# Streptomyces coelicolor uppS1 Isoprenyl transferase 1

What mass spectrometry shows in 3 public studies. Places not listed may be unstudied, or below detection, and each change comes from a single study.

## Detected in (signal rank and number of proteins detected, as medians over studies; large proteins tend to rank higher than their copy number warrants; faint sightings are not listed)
cultured cells: rank 1100 of 2000 (3 studies, 920 to 1100)

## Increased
atrA overexpression vs empty vector, both in scbA deletion strain, 27 h — Streptomyces coelicolor A3(2) scbA deletion strains grown on solid 79NG medium — 2.2-fold (n=3)

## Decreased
strain 2H1I vs wild type — Streptomyces coelicolor colonies grown on SFM agar — 1.9-fold (n=3)
strain 8H1B vs wild type — Streptomyces coelicolor colonies grown on SFM agar — 1.6-fold (n=3)